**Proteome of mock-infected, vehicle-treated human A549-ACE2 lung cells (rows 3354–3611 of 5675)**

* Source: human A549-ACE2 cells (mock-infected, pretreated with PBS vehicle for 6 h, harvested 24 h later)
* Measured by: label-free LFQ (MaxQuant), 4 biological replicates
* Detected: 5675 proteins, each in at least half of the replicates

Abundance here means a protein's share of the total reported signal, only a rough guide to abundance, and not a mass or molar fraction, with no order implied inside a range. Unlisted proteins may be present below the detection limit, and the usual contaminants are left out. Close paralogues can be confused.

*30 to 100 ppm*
Symbol	Name
ACBD6	Acyl-CoA-binding domain-containing protein 6
ACTR10	Actin-related protein 10
ADD2	Beta-adducin
ADO	2-aminoethanethiol dioxygenase
AHCTF1	Protein ELYS
AKAP1	A-kinase anchor protein 1, mitochondrial
AMIGO2	Amphoterin-induced protein 2
AQR	RNA helicase aquarius
ARAF	Serine/threonine-protein kinase A-Raf
ARFGEF1	Brefeldin A-inhibited guanine nucleotide-exchange protein 1
ARHGAP35	Rho GTPase-activating protein 35
ARHGEF7	Rho guanine nucleotide exchange factor 7
ARMC6	Armadillo repeat-containing protein 6
ASAH1	Acid ceramidase
B4GALT1	Beta-1,4-galactosyltransferase 1
C6orf120	UPF0669 protein C6orf120
CASP3	Caspase-3
CASP6	Caspase-6
CCPG1	Cell cycle progression protein 1
CDC23	Cell division cycle protein 23 homolog
CEP55	Centrosomal protein of 55 kDa
CLASP2	CLIP-associating protein 2
CLCC1	Chloride channel CLIC-like protein 1
CLP1	Polyribonucleotide 5'-hydroxyl-kinase Clp1
CMBL	Carboxymethylenebutenolidase homolog
CMSS1	Protein CMSS1
COPS7B	COP9 signalosome complex subunit 7b
CORO7	Coronin-7
CSTF2T	Cleavage stimulation factor subunit 2 tau variant
CWC15	Spliceosome-associated protein CWC15 homolog
CWF19L1	CWF19-like protein 1
DBT	Lipoamide acyltransferase component of branched-chain alpha-keto acid dehydrogenase complex, mitochondrial
DDX10	Probable ATP-dependent RNA helicase DDX10
DENND4C	DENN domain-containing protein 4C
DHX57	Putative ATP-dependent RNA helicase DHX57
DLGAP4	Disks large-associated protein 4
EED	Polycomb protein EED
EHBP1	EH domain-binding protein 1
EIF2B5	Translation initiation factor eIF2B subunit epsilon
EMC3	ER membrane protein complex subunit 3
ENDOD1	Endonuclease domain-containing 1 protein
F11R	Junctional adhesion molecule A
FBLIM1	Filamin-binding LIM protein 1
FDX1	Adrenodoxin, mitochondrial
FHL1	Four and a half LIM domains protein 1
FUNDC2	FUN14 domain-containing protein 2
GAK	Cyclin-G-associated kinase
GLYR1	Cytokine-like nuclear factor N-PAC
GNL1	Guanine nucleotide-binding protein-like 1
GNL2	Nucleolar GTP-binding protein 2
GOLGA1	Golgin subfamily A member 1
GPHN	Gephyrin
GPRC5C	G-protein coupled receptor family C group 5 member C
GTF3C3	General transcription factor 3C polypeptide 3
H1-4	Histone H1.4
HARS2	Histidine--tRNA ligase, mitochondrial
HAUS8	HAUS augmin-like complex subunit 8
HDAC6	Protein deacetylase HDAC6
HINT3	Adenosine 5'-monophosphoramidase HINT3
HK1	Hexokinase-1
HOOK3	Protein Hook homolog 3
HS2ST1	Heparan sulfate 2-O-sulfotransferase 1
INTS14	Integrator complex subunit 14
INTS3	Integrator complex subunit 3
IQGAP2	Ras GTPase-activating-like protein IQGAP2
IWS1	Protein IWS1 homolog
KCMF1	E3 ubiquitin-protein ligase KCMF1
LENG8	Leukocyte receptor cluster member 8
LRP10	Low-density lipoprotein receptor-related protein 10
LRRC40	Leucine-rich repeat-containing protein 40
LRRFIP2	Leucine-rich repeat flightless-interacting protein 2
LRSAM1	E3 ubiquitin-protein ligase LRSAM1
MALSU1	Mitochondrial assembly of ribosomal large subunit protein 1
MAN1B1	Endoplasmic reticulum mannosyl-oligosaccharide 1,2-alpha-mannosidase
MAN2A1	Alpha-mannosidase 2
MAP4K4	Mitogen-activated protein kinase kinase kinase kinase 4
MAST2	Microtubule-associated serine/threonine-protein kinase 2
MED16	Mediator of RNA polymerase II transcription subunit 16
METTL13	eEF1A lysine and N-terminal methyltransferase
MGME1	Mitochondrial genome maintenance exonuclease 1
MON2	Protein MON2 homolog
MOV10	Helicase MOV-10
MRPL28	Large ribosomal subunit protein bL28m
MRPS33	Small ribosomal subunit protein mS33
MVD	Diphosphomevalonate decarboxylase
NAA35	N-alpha-acetyltransferase 35, NatC auxiliary subunit
NCSTN	Nicastrin
NDUFA11	NADH dehydrogenase [ubiquinone] 1 alpha subcomplex subunit 11
NDUFA7	NADH dehydrogenase [ubiquinone] 1 alpha subcomplex subunit 7
NDUFV3	NADH dehydrogenase [ubiquinone] flavoprotein 3, mitochondrial
NEDD4L	E3 ubiquitin-protein ligase NEDD4-like
NELFB	Negative elongation factor B
NFIC	Nuclear factor 1 C-type
NUDT19	Acyl-coenzyme A diphosphatase NUDT19
OPA3	Optic atrophy 3 protein
P3H1	Prolyl 3-hydroxylase 1
PACSIN3	Protein kinase C and casein kinase substrate in neurons protein 3
PARD3	Partitioning defective 3 homolog
PARP2	Poly [ADP-ribose] polymerase 2
PDCD2L	Programmed cell death protein 2-like
PDF	Peptide deformylase, mitochondrial
PDZD8	PDZ domain-containing protein 8
PEX11B	Peroxisomal membrane protein 11B
PIK3C2A	Phosphatidylinositol 4-phosphate 3-kinase C2 domain-containing subunit alpha
PITHD1	PITH domain-containing protein 1
PLK1	Serine/threonine-protein kinase PLK1
PLPP6	Polyisoprenoid diphosphate/phosphate phosphohydrolase PLPP6
POLDIP3	Polymerase delta-interacting protein 3
PPIG	Peptidyl-prolyl cis-trans isomerase G
PPP6R2	Serine/threonine-protein phosphatase 6 regulatory subunit 2
PRC1	Protein regulator of cytokinesis 1
PRCC	Proline-rich protein PRCC
PRKCD	Protein kinase C delta type
RAB11FIP5	Rab11 family-interacting protein 5
RAB27B	Ras-related protein Rab-27B
RAB5A	Ras-related protein Rab-5A
RABL6	Rab-like protein 6
RALB	Ras-related protein Ral-B
RB1	Retinoblastoma-associated protein
RBM34	RNA-binding protein 34
REPS1	RalBP1-associated Eps domain-containing protein 1
REXO2	Oligoribonuclease, mitochondrial
RNMT	mRNA cap guanine-N(7) methyltransferase
RTCA	RNA 3'-terminal phosphate cyclase
SAAL1	Protein SAAL1
SCAMP4	Secretory carrier-associated membrane protein 4
SERPINB8	Serpin B8
SH3BP4	SH3 domain-binding protein 4
SH3PXD2B	SH3 and PX domain-containing protein 2B
SHARPIN	Sharpin
SLC12A7	Solute carrier family 12 member 7
SLC25A22	Mitochondrial glutamate carrier 1
SLC39A10	Zinc transporter ZIP10
SMAD4	Mothers against decapentaplegic homolog 4
SNTB2	Beta-2-syntrophin
SP1	Transcription factor Sp1
SPAG5	Sperm-associated antigen 5
SPART	Spartin
SPRYD7	SPRY domain-containing protein 7
STAM2	Signal transducing adapter molecule 2
STAMBPL1	AMSH-like protease
SYF2	Pre-mRNA-splicing factor SYF2
TAF10	Transcription initiation factor TFIID subunit 10
TCF25	Ribosome quality control complex subunit TCF25
TERF2IP	Telomeric repeat-binding factor 2-interacting protein 1
TFIP11	Tuftelin-interacting protein 11
THADA	tRNA (32-2'-O)-methyltransferase regulator THADA
THOC7	THO complex subunit 7
TM4SF20	Transmembrane 4 L6 family member 20
TMED5	Transmembrane emp24 domain-containing protein 5
TMEM179B	Transmembrane protein 179B
TMEM9	Proton-transporting V-type ATPase complex assembly regulator TMEM9
TMF1	TATA element modulatory factor
TPD52L1	Tumor protein D53
TRA2A	Transformer-2 protein homolog alpha
TSR3	18S rRNA aminocarboxypropyltransferase
TXLNG	Gamma-taxilin
UBE3C	Ubiquitin-protein ligase E3C
UNC93B1	Protein unc-93 homolog B1
USP11	Ubiquitin carboxyl-terminal hydrolase 11
USP3	Ubiquitin carboxyl-terminal hydrolase 3
USP47	Ubiquitin carboxyl-terminal hydrolase 47
UTP6	U3 small nucleolar RNA-associated protein 6 homolog
VAMP8	Vesicle-associated membrane protein 8
VEZF1	Vascular endothelial zinc finger 1
VIRMA	Protein virilizer homolog
VPS37A	Vacuolar protein sorting-associated protein 37A
VPS45	Vacuolar protein sorting-associated protein 45
YIPF6	Protein YIPF6
YTHDC2	3'-5' RNA helicase YTHDC2
ZC3H13	Zinc finger CCCH domain-containing protein 13
ZFYVE19	Abscission/NoCut checkpoint regulator
ZMAT2	Zinc finger matrin-type protein 2
ZNG1B/ZNG1A/ZNG1E/…	Zinc-regulated GTPase metalloprotein activator 1B
ZPR1	Zinc finger protein ZPR1

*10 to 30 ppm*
Gene name	Protein
AAR2	Protein AAR2 homolog
ACSS1	Acetyl-coenzyme A synthetase 2-like, mitochondrial
AKAP8L	A-kinase anchor protein 8-like
APOO	MICOS complex subunit MIC26
ARFIP2	Arfaptin-2
ARPIN	Arpin
ASCC3	Activating signal cointegrator 1 complex subunit 3
ASF1A	Histone chaperone ASF1A
ASH2L	Set1/Ash2 histone methyltransferase complex subunit ASH2
AURKB	Aurora kinase B
BPHL	Serine hydrolase BPHL
BRAT1	Integrator complex assembly factor BRAT1
C8orf82	UPF0598 protein C8orf82
CAMSAP2	Calmodulin-regulated spectrin-associated protein 2
CEP41	Centrosomal protein of 41 kDa
CLGN	Calmegin
CNOT7	CCR4-NOT transcription complex subunit 7
CSNK1D	Casein kinase I isoform delta
CSRP2	Cysteine and glycine-rich protein 2
CWC27	Spliceosome-associated protein CWC27 homolog
DDI2	Protein DDI1 homolog 2
DHODH	Dihydroorotate dehydrogenase (quinone), mitochondrial
DOCK5	Dedicator of cytokinesis protein 5
EHD3	EH domain-containing protein 3
ERG28	Ergosterol biosynthetic protein 28 homolog
ERGIC2	Endoplasmic reticulum-Golgi intermediate compartment protein 2
ETNK1	Ethanolamine kinase 1
FADD	FAS-associated death domain protein
FLVCR1	Choline/ethanolamine transporter FLVCR1
GPAT3	Glycerol-3-phosphate acyltransferase 3
GTF3C4	General transcription factor 3C polypeptide 4
HEBP2	Heme-binding protein 2
HELLS	Lymphoid-specific helicase
HMGA2	High mobility group protein HMGI-C
HPF1	Histone PARylation factor 1
IKBKB	Inhibitor of nuclear factor kappa-B kinase subunit beta
LNPK	Endoplasmic reticulum junction formation protein lunapark
MAP3K20	Mitogen-activated protein kinase kinase kinase 20
MINPP1	Multiple inositol polyphosphate phosphatase 1
MIS12	Protein MIS12 homolog
MLKL	Mixed lineage kinase domain-like protein
MRPL55	Large ribosomal subunit protein mL55
NSUN5	28S rRNA (cytosine-C(5))-methyltransferase
NTRK3	NT-3 growth factor receptor
OCRL	Inositol polyphosphate 5-phosphatase OCRL
ORC2	Origin recognition complex subunit 2
ORC4	Origin recognition complex subunit 4
OTULIN	Ubiquitin thioesterase otulin
PEG10	Retrotransposon-derived protein PEG10
PHIP	PH-interacting protein
PIGO	GPI ethanolamine phosphate transferase 3, catalytic subunit
PLSCR1	Phospholipid scramblase 1
PMEPA1	Protein TMEPAI
POLD2	DNA polymerase delta subunit 2
POLR2G	DNA-directed RNA polymerase II subunit RPB7
PPHLN1	Periphilin-1
PRAF2	PRA1 family protein 2
PRMT7	Protein arginine N-methyltransferase 7
PRPF38A	Pre-mRNA-splicing factor 38A
RETREG2	Reticulophagy regulator 2
RNF113A	E3 ubiquitin-protein ligase RNF113A
RNF2	E3 ubiquitin-protein ligase RING2
SDSL	Serine dehydratase-like
SNX9	Sorting nexin-9
SPAST	Spastin
STAT6	Signal transducer and activator of transcription 6
STK39	STE20/SPS1-related proline-alanine-rich protein kinase
SYNPO	Synaptopodin
SYNPO2	Synaptopodin-2
TACC3	Transforming acidic coiled-coil-containing protein 3
TDRKH	Tudor and KH domain-containing protein
TIMM17A	Mitochondrial import inner membrane translocase subunit Tim17-A
TIMM17B	Mitochondrial import inner membrane translocase subunit Tim17-B
TMEM263	Transmembrane protein 263
TMEM41A	Transmembrane protein 41A
TOR3A	Torsin-3A
TRMT5	tRNA (guanine(37)-N(1))-methyltransferase
TSEN15	tRNA-splicing endonuclease subunit Sen15
TSPYL1	Testis-specific Y-encoded-like protein 1
TTF2	Transcription termination factor 2
UPF2	Regulator of nonsense transcripts 2
ZC3HC1	Zinc finger C3HC-type protein 1
ZNF706	Zinc finger protein 706